Title: LDBPK_261680 Sphingolipid 4-desaturase in Leishmania donovani [E9BII0]

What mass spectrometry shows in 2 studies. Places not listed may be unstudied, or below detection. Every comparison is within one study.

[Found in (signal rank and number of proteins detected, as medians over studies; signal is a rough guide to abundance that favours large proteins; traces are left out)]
- cultured cells	no. 810 of 5800 (2 studies, 720 to 900)

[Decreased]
- 24 h putrescine starvation vs putrescine-supplemented 0 h, in Leishmania donovani ornithine decarboxylase deletion (del-odc) promastigotes: 1.3-fold (n=3)
- 48 h putrescine starvation vs putrescine-supplemented 0 h, in Leishmania donovani ornithine decarboxylase deletion (del-odc) promastigotes: 2.2-fold (n=3)
- 48 h spermidine starvation vs spermidine-supplemented 0 h, in Leishmania donovani spermidine synthase deletion (del-spdsyn) promastigotes: 1.4-fold (n=3)